Title: YSL7, Probable metal-nicotianamine transporter YSL7 in Arabidopsis thaliana

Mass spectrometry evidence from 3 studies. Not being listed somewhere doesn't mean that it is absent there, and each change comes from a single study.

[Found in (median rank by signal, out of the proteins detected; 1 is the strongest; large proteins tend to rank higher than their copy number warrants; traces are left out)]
- embryo  rank 1000 of 1900 (1 study)

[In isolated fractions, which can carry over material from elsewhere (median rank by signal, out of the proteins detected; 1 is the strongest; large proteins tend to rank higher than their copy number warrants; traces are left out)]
- cultured cells, clathrin-coated vesicles  rank 970 of 3400 (1 study)

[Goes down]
- imbibed (48 h) vs freshly harvested seeds, polysomal fraction, in seeds of Arabidopsis thaliana accession Col-0: 6.7x (n=3)